== GGDEF family protein (VC_1367) in Vibrio cholerae ==

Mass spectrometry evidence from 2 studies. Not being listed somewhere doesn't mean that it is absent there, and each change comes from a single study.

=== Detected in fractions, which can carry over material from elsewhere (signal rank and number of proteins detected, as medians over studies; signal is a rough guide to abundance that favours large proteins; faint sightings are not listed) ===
cultured cells, membranes [rank 220 of 1700 (1 study)]

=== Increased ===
luxO and hapR double knockout vs luxO knockout [Vibrio cholerae cells]: 1.6x (n=4)

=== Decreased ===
rpoN knockout vs wild type [Vibrio cholerae cells]: 1.8x (n=4)
luxO knockout vs wild type [Vibrio cholerae cells]: 1.5x (n=4)
rpoN knockout vs parent strain [Vibrio cholerae N16961 cells]: 2.5x (n=4)
hapR complemented vs parent strain [Vibrio cholerae N16961 cells]: 1.7x (n=4)